CHLRE_12g498250v5, Uncharacterized protein in Chlamydomonas reinhardtii

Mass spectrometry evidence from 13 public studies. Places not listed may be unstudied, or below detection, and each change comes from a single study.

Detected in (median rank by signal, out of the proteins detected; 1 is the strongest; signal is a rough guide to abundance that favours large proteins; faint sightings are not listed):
• cultured cells — #200 of 2600 (11 studies, middle half 160 to 260)

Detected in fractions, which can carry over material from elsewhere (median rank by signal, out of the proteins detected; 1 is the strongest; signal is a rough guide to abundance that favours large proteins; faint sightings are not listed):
• cultured cells, membranes — #340 of 1800 (1 study)
• cultured cells, thylakoids — #480 of 2200 (1 study)

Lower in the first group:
• Chlamydomonas reinhardtii CC-4349 cells grown photoautotrophically | very low CO2 (24 h) vs high CO2, in wild type | 1.6× (n=6)